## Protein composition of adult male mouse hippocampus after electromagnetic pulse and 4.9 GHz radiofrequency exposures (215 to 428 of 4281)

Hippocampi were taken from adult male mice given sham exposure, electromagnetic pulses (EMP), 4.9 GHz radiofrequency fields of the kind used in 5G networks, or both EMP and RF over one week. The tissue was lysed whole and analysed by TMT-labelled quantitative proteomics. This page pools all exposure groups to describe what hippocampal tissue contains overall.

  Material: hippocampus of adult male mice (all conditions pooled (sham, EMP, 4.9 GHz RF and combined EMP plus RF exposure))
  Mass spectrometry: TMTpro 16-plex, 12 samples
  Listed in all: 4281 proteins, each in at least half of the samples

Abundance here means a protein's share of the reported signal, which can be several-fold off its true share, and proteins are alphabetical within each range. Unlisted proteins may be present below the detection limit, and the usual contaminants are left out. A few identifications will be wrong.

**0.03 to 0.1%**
{"gene": "Aak1", "protein_name": "AP2-associated protein kinase 1"}
{"gene": "Aars1", "protein_name": "Alanine--tRNA ligase, cytoplasmic"}
{"gene": "Abat", "protein_name": "4-aminobutyrate aminotransferase, mitochondrial"}
{"gene": "Abi1", "protein_name": "Abl interactor 1"}
{"gene": "Abr", "protein_name": "Active breakpoint cluster region-related protein"}
{"gene": "Acadl", "protein_name": "Long-chain specific acyl-CoA dehydrogenase, mitochondrial"}
{"gene": "Acly", "protein_name": "ATP-citrate synthase"}
{"gene": "Acot7", "protein_name": "Cytosolic acyl coenzyme A thioester hydrolase"}
{"gene": "Acsl6", "protein_name": "Long-chain-fatty-acid--CoA ligase 6"}
{"gene": "Actn4", "protein_name": "Alpha-actinin-4"}
{"gene": "Actr3", "protein_name": "Actin-related protein 3"}
{"gene": "Add1", "protein_name": "Alpha-adducin"}
{"gene": "Add2", "protein_name": "Beta-adducin"}
{"gene": "Alb", "protein_name": "Albumin"}
{"gene": "Aldh2", "protein_name": "Aldehyde dehydrogenase, mitochondrial"}
{"gene": "Aldh5a1", "protein_name": "Succinate-semialdehyde dehydrogenase, mitochondrial"}
{"gene": "Aldh6a1", "protein_name": "Methylmalonate-semialdehyde/malonate-semialdehyde dehydrogenase [acylating], mitochondrial"}
{"gene": "Aldoc", "protein_name": "Fructose-bisphosphate aldolase C"}
{"gene": "Anxa5", "protein_name": "Annexin A5"}
{"gene": "Ap3d1", "protein_name": "AP-3 complex subunit delta-1"}
{"gene": "Arf3", "protein_name": "ADP-ribosylation factor 3"}
{"gene": "Arpc2", "protein_name": "Actin-related protein 2/3 complex subunit 2"}
{"gene": "Atp5f1c", "protein_name": "ATP synthase F(1) complex subunit gamma, mitochondrial"}
{"gene": "Atp5po", "protein_name": "ATP synthase peripheral stalk subunit OSCP, mitochondrial"}
{"gene": "Atp6v1h", "protein_name": "V-type proton ATPase subunit H"}
{"gene": "Atp8a1", "protein_name": "Phospholipid-transporting ATPase IA"}
{"gene": "Bin1", "protein_name": "Myc box-dependent-interacting protein 1"}
{"gene": "Cacna2d1", "protein_name": "Voltage-dependent calcium channel subunit alpha-2/delta-1"}
{"gene": "Calb1", "protein_name": "Calbindin"}
{"gene": "Calb2", "protein_name": "Calretinin"}
{"gene": "Canx", "protein_name": "Calnexin"}
{"gene": "Capza2", "protein_name": "F-actin-capping protein subunit alpha-2"}
{"gene": "Cct2", "protein_name": "T-complex protein 1 subunit beta"}
{"gene": "Cct3", "protein_name": "T-complex protein 1 subunit gamma"}
{"gene": "Cct5", "protein_name": "T-complex protein 1 subunit epsilon"}
{"gene": "Cct6a", "protein_name": "T-complex protein 1 subunit zeta"}
{"gene": "Cct7", "protein_name": "T-complex protein 1 subunit eta"}
{"gene": "Cct8", "protein_name": "T-complex protein 1 subunit theta"}
{"gene": "Ckap5", "protein_name": "Cytoskeleton-associated protein 5"}
{"gene": "Clasp2", "protein_name": "CLIP-associating protein 2"}
{"gene": "Clip2", "protein_name": "CAP-Gly domain-containing linker protein 2"}
{"gene": "Clta", "protein_name": "Clathrin light chain A"}
{"gene": "Cnrip1", "protein_name": "CB1 cannabinoid receptor-interacting protein 1"}
{"gene": "Cox4i1", "protein_name": "Cytochrome c oxidase subunit 4 isoform 1, mitochondrial"}
{"gene": "Cox6c", "protein_name": "Cytochrome c oxidase subunit 6C"}
{"gene": "Cpe", "protein_name": "Carboxypeptidase E"}
{"gene": "Cplx2", "protein_name": "Complexin-2"}
{"gene": "Cpne6", "protein_name": "Copine-6"}
{"gene": "Csrp1", "protein_name": "Cysteine and glycine-rich protein 1"}
{"gene": "Ctnna2", "protein_name": "Catenin alpha-2"}
{"gene": "Cttn", "protein_name": "Src substrate cortactin"}
{"gene": "Cyc1", "protein_name": "Cytochrome c1, heme protein, mitochondrial"}
{"gene": "Cycs", "protein_name": "Cytochrome c, somatic"}
{"gene": "Dclk1", "protein_name": "Serine/threonine-protein kinase DCLK1"}
{"gene": "Dctn1", "protein_name": "Dynactin subunit 1"}
{"gene": "Ddah1", "protein_name": "N(G),N(G)-dimethylarginine dimethylaminohydrolase 1"}
{"gene": "Ddb1", "protein_name": "DNA damage-binding protein 1"}
{"gene": "Ddx17", "protein_name": "Probable ATP-dependent RNA helicase DDX17"}
{"gene": "Ddx3y", "protein_name": "ATP-dependent RNA helicase DDX3Y"}
{"gene": "Ddx5", "protein_name": "Probable ATP-dependent RNA helicase DDX5"}
{"gene": "Dlg2", "protein_name": "Disks large homolog 2"}
{"gene": "Dlg4", "protein_name": "Disks large homolog 4"}
{"gene": "Dlst", "protein_name": "Dihydrolipoyllysine-residue succinyltransferase component of 2-oxoglutarate dehydrogenase complex, mitochondrial"}
{"gene": "Dnajc6", "protein_name": "Auxilin"}
{"gene": "Dpysl3", "protein_name": "Dihydropyrimidinase-related protein 3"}
{"gene": "Dync1li1", "protein_name": "Cytoplasmic dynein 1 light intermediate chain 1"}
{"gene": "Eea1", "protein_name": "Early endosome antigen 1"}
{"gene": "Eef1a2", "protein_name": "Elongation factor 1-alpha 2"}
{"gene": "Eif4a1", "protein_name": "Eukaryotic initiation factor 4A-I"}
{"gene": "Epb41l2", "protein_name": "Band 4.1-like protein 2"}
{"gene": "Eprs1", "protein_name": "Bifunctional glutamate/proline--tRNA ligase"}
{"gene": "Erc2", "protein_name": "ERC protein 2"}
{"gene": "Etfdh", "protein_name": "Electron transfer flavoprotein-ubiquinone oxidoreductase, mitochondrial"}
{"gene": "Ezr", "protein_name": "Ezrin"}
{"gene": "Fh", "protein_name": "Fumarate hydratase, mitochondrial"}
{"gene": "Fscn1", "protein_name": "Fascin"}
{"gene": "Fth1", "protein_name": "Ferritin heavy chain"}
{"gene": "Fus", "protein_name": "RNA-binding protein FUS"}
{"gene": "Gap43", "protein_name": "Neuromodulin"}
{"gene": "Gatd3", "protein_name": "Glutamine amidotransferase-like class 1 domain-containing protein 3, mitochondrial"}
{"gene": "Gda", "protein_name": "Guanine deaminase"}
{"gene": "Glo1", "protein_name": "Lactoylglutathione lyase"}
{"gene": "Gls", "protein_name": "Glutaminase kidney isoform, mitochondrial"}
{"gene": "Gna11", "protein_name": "Guanine nucleotide-binding protein subunit alpha-11"}
{"gene": "Gpd1", "protein_name": "Glycerol-3-phosphate dehydrogenase [NAD(+)], cytoplasmic"}
{"gene": "Gpm6b", "protein_name": "Neuronal membrane glycoprotein M6-b"}
{"gene": "Gsk3b", "protein_name": "Glycogen synthase kinase-3 beta"}
{"gene": "Gstm5", "protein_name": "Glutathione S-transferase Mu 5"}
{"gene": "Hba", "protein_name": "Hemoglobin subunit alpha"}
{"gene": "Hbb-b1", "protein_name": "Hemoglobin subunit beta-1"}
{"gene": "Hnrnpa2b1", "protein_name": "Heterogeneous nuclear ribonucleoproteins A2/B1"}
{"gene": "Hnrnpk", "protein_name": "Heterogeneous nuclear ribonucleoprotein K"}
{"gene": "Hnrnpu", "protein_name": "Heterogeneous nuclear ribonucleoprotein U"}
{"gene": "Hsp90b1", "protein_name": "Endoplasmin"}
{"gene": "Hspa2", "protein_name": "Heat shock-related 70 kDa protein 2"}
{"gene": "Hspe1", "protein_name": "10 kDa heat shock protein, mitochondrial"}
{"gene": "Hsph1", "protein_name": "Heat shock protein 105 kDa"}
{"gene": "Icam5", "protein_name": "Intercellular adhesion molecule 5"}
{"gene": "Idh1", "protein_name": "Isocitrate dehydrogenase [NADP] cytoplasmic"}
{"gene": "Idh2", "protein_name": "Isocitrate dehydrogenase [NADP], mitochondrial"}
{"gene": "Idh3g", "protein_name": "Isocitrate dehydrogenase [NAD] subunit gamma 1, mitochondrial"}
{"gene": "Impa1", "protein_name": "Inositol monophosphatase 1"}
{"gene": "Kif5c", "protein_name": "Kinesin heavy chain isoform 5C"}
{"gene": "Klc1", "protein_name": "Kinesin light chain 1"}
{"gene": "Ldhb", "protein_name": "L-lactate dehydrogenase B chain"}
{"gene": "Lmna", "protein_name": "Prelamin-A/C"}
{"gene": "Lmnb1", "protein_name": "Lamin-B1"}
{"gene": "Lrpprc", "protein_name": "Leucine-rich PPR motif-containing protein, mitochondrial"}
{"gene": "Maoa", "protein_name": "Amine oxidase [flavin-containing] A"}
{"gene": "Map2k1", "protein_name": "Dual specificity mitogen-activated protein kinase kinase 1"}
{"gene": "Map4", "protein_name": "Microtubule-associated protein 4"}
{"gene": "Mog", "protein_name": "Myelin-oligodendrocyte glycoprotein"}
{"gene": "Myo18a", "protein_name": "Unconventional myosin-XVIIIa"}
{"gene": "Napa", "protein_name": "Alpha-soluble NSF attachment protein"}
{"gene": "Napg", "protein_name": "Gamma-soluble NSF attachment protein"}
{"gene": "Ncam2", "protein_name": "Neural cell adhesion molecule 2"}
{"gene": "Ncan", "protein_name": "Neurocan core protein"}
{"gene": "Nckap1", "protein_name": "Nck-associated protein 1"}
{"gene": "Ncl", "protein_name": "Nucleolin"}
{"gene": "Ndufb5", "protein_name": "NADH dehydrogenase [ubiquinone] 1 beta subcomplex subunit 5, mitochondrial"}
{"gene": "Ndufb9", "protein_name": "NADH dehydrogenase [ubiquinone] 1 beta subcomplex subunit 9"}
{"gene": "Ndufs2", "protein_name": "NADH dehydrogenase [ubiquinone] iron-sulfur protein 2, mitochondrial"}
{"gene": "Ndufs4", "protein_name": "NADH dehydrogenase [ubiquinone] iron-sulfur protein 4, mitochondrial"}
{"gene": "Ndufs6", "protein_name": "NADH dehydrogenase [ubiquinone] iron-sulfur protein 6, mitochondrial"}
{"gene": "Ndufv1", "protein_name": "NADH dehydrogenase [ubiquinone] flavoprotein 1, mitochondrial"}
{"gene": "Ndufv2", "protein_name": "NADH dehydrogenase [ubiquinone] flavoprotein 2, mitochondrial"}
{"gene": "Nefl", "protein_name": "Neurofilament light polypeptide"}
{"gene": "Nfasc", "protein_name": "Neurofascin"}
{"gene": "Nipsnap1", "protein_name": "Protein NipSnap homolog 1"}
{"gene": "Nrxn1", "protein_name": "Neurexin-1"}
{"gene": "Otub1", "protein_name": "Ubiquitin thioesterase OTUB1"}
{"gene": "Oxct1", "protein_name": "Succinyl-CoA:3-ketoacid coenzyme A transferase 1, mitochondrial"}
{"gene": "P4hb", "protein_name": "Protein disulfide-isomerase"}
{"gene": "Pafah1b1", "protein_name": "Platelet-activating factor acetylhydrolase IB subunit beta"}
{"gene": "Palm", "protein_name": "Paralemmin-1"}
{"gene": "Park7", "protein_name": "Parkinson disease protein 7 homolog"}
{"gene": "Pc", "protein_name": "Pyruvate carboxylase, mitochondrial"}
{"gene": "Pde2a", "protein_name": "cGMP-dependent 3',5'-cyclic phosphodiesterase"}
{"gene": "Pdhx", "protein_name": "Pyruvate dehydrogenase protein X component, mitochondrial"}
{"gene": "Pdia4", "protein_name": "Protein disulfide-isomerase A4"}
{"gene": "Pdxk", "protein_name": "Pyridoxal kinase"}
{"gene": "Pfkl", "protein_name": "ATP-dependent 6-phosphofructokinase, liver type"}
{"gene": "Pgm1", "protein_name": "Phosphoglucomutase-1"}
{"gene": "Phb2", "protein_name": "Prohibitin-2"}
{"gene": "Phyhipl", "protein_name": "Phytanoyl-CoA hydroxylase-interacting protein-like"}
{"gene": "Pitpna", "protein_name": "Phosphatidylinositol transfer protein alpha isoform"}
{"gene": "Plxna4", "protein_name": "Plexin-A4"}
{"gene": "Ppfia3", "protein_name": "Liprin-alpha-3"}
{"gene": "Ppid", "protein_name": "Peptidyl-prolyl cis-trans isomerase D"}
{"gene": "Ppp1r7", "protein_name": "Protein phosphatase 1 regulatory subunit 7"}
{"gene": "Prdx2", "protein_name": "Peroxiredoxin-2"}
{"gene": "Prdx5", "protein_name": "Peroxiredoxin-5, mitochondrial"}
{"gene": "Psma7", "protein_name": "Proteasome subunit alpha type-7"}
{"gene": "Psmd3", "protein_name": "26S proteasome non-ATPase regulatory subunit 3"}
{"gene": "Ptk2b", "protein_name": "Protein-tyrosine kinase 2-beta"}
{"gene": "Ptprs", "protein_name": "Receptor-type tyrosine-protein phosphatase S"}
{"gene": "Pura", "protein_name": "Transcriptional activator protein Pur-alpha"}
{"gene": "Rab11b", "protein_name": "Ras-related protein Rab-11B"}
{"gene": "Rab1a", "protein_name": "Ras-related protein Rab-1A"}
{"gene": "Rab2a", "protein_name": "Ras-related protein Rab-2A"}
{"gene": "Rab3c", "protein_name": "Ras-related protein Rab-3C"}
{"gene": "Rab5c", "protein_name": "Ras-related protein Rab-5C"}
{"gene": "Rac1", "protein_name": "Ras-related C3 botulinum toxin substrate 1"}
{"gene": "Rack1", "protein_name": "Small ribosomal subunit protein RACK1"}
{"gene": "Rad23b", "protein_name": "UV excision repair protein RAD23 homolog B"}
{"gene": "Ran", "protein_name": "GTP-binding nuclear protein Ran"}
{"gene": "Rapgef2", "protein_name": "Rap guanine nucleotide exchange factor 2"}
{"gene": "Rnh1", "protein_name": "Ribonuclease inhibitor"}
{"gene": "Rock2", "protein_name": "Rho-associated protein kinase 2"}
{"gene": "Rph3a", "protein_name": "Rabphilin-3A"}
{"gene": "Rpl5", "protein_name": "Large ribosomal subunit protein uL18"}
{"gene": "Rps3", "protein_name": "Small ribosomal subunit protein uS3"}
{"gene": "Rtn4", "protein_name": "Reticulon-4"}
{"gene": "Rufy3", "protein_name": "Protein RUFY3"}
{"gene": "Sbf1", "protein_name": "Myotubularin-related protein 5"}
{"gene": "Scn2a", "protein_name": "Sodium channel protein type 2 subunit alpha"}
{"gene": "Scrn1", "protein_name": "Secernin-1"}
{"gene": "Septin3", "protein_name": "Neuronal-specific septin-3"}
{"gene": "Sfpq", "protein_name": "Splicing factor, proline- and glutamine-rich"}
{"gene": "Sh3glb2", "protein_name": "Endophilin-B2"}
{"gene": "Sirpa", "protein_name": "Tyrosine-protein phosphatase non-receptor type substrate 1"}
{"gene": "Skp1", "protein_name": "S-phase kinase-associated protein 1"}
{"gene": "Slc12a5", "protein_name": "Solute carrier family 12 member 5"}
{"gene": "Slc3a2", "protein_name": "Amino acid transporter heavy chain SLC3A2"}
{"gene": "Slc4a4", "protein_name": "Electrogenic sodium bicarbonate cotransporter 1"}
{"gene": "Slc8a1", "protein_name": "Sodium/calcium exchanger 1"}
{"gene": "Snd1", "protein_name": "Staphylococcal nuclease domain-containing protein 1"}
{"gene": "Sod1", "protein_name": "Superoxide dismutase [Cu-Zn]"}
{"gene": "Sod2", "protein_name": "Superoxide dismutase [Mn], mitochondrial"}
{"gene": "Sptb", "protein_name": "Spectrin beta chain, erythrocytic"}
{"gene": "Srgap3", "protein_name": "SLIT-ROBO Rho GTPase-activating protein 3"}
{"gene": "Stx1a", "protein_name": "Syntaxin-1A"}
{"gene": "Sv2b", "protein_name": "Synaptic vesicle glycoprotein 2B"}
{"gene": "Tagln3", "protein_name": "Transgelin-3"}
{"gene": "Thop1", "protein_name": "Thimet oligopeptidase"}
{"gene": "Tln2", "protein_name": "Talin-2"}
{"gene": "Tmod2", "protein_name": "Tropomodulin-2"}
{"gene": "Tppp", "protein_name": "Tubulin polymerization-promoting protein"}
{"gene": "Tubb3", "protein_name": "Tubulin beta-3 chain"}
{"gene": "Tubb4a", "protein_name": "Tubulin beta-4A chain"}
{"gene": "Uqcrb", "protein_name": "Cytochrome b-c1 complex subunit 7"}
{"gene": "Uqcrc1", "protein_name": "Cytochrome b-c1 complex subunit 1, mitochondrial"}
{"gene": "Uqcrfs1", "protein_name": "Cytochrome b-c1 complex subunit Rieske, mitochondrial"}
{"gene": "Uqcrq", "protein_name": "Cytochrome b-c1 complex subunit 8"}
{"gene": "Uso1", "protein_name": "General vesicular transport factor p115"}
{"gene": "Usp5", "protein_name": "Ubiquitin carboxyl-terminal hydrolase 5"}
{"gene": "Usp9x", "protein_name": "Ubiquitin carboxyl-terminal hydrolase 9X"}
{"gene": "Vapa", "protein_name": "Vesicle-associated membrane protein-associated protein A"}
{"gene": "Vcl", "protein_name": "Vinculin"}
{"gene": "Wdr7", "protein_name": "WD repeat-containing protein 7"}
{"gene": "Wipf3", "protein_name": "WAS/WASL-interacting protein family member 3"}
{"gene": "Yars1", "protein_name": "Tyrosine--tRNA ligase, cytoplasmic"}
{"gene": "Ywhag", "protein_name": "14-3-3 protein gamma"}
{"gene": "Ywhaq", "protein_name": "14-3-3 protein theta"}